**HMGB3 High mobility group protein B3 isoform b, Sus scrofa [A0A287BHQ2]**

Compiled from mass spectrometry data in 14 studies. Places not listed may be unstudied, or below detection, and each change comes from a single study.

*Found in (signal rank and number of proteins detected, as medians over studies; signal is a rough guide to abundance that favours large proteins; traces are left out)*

  granulosa cells  #850 of 4300 (1 study)
  IPEC-J2 cells (Sus scrofa with Salmonella enterica)  #640 of 2100 (1 study)
  pancreas  #1200 of 6500 (2 studies, 1100 to 1200)
  pancreatic ductal organoids  #1400 of 8300 (1 study)
  liver  #1500 of 5600 (1 study)
  IPEC-J2 cells  #910 of 2000 (1 study)
  lung  #1700 of 6100 (1 study)
  sperm  #930 of 1700 (1 study)
  kidney  #2300 of 3300 (1 study)
  endometrium  #3300 of 5100 (1 study)
  anterior pituitary cells  #3800 of 6400 (1 study)
  caudate nucleus  #3400 of 5100 (1 study)
  pituitary gland  #4000 of 6400 (1 study)

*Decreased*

  240 days vs 60 days of age — backfat of Ningxiang barrow pigs — 1.6× (n=3)
  360 days vs 60 days of age — backfat of Ningxiang barrow pigs — 1.5× (n=3)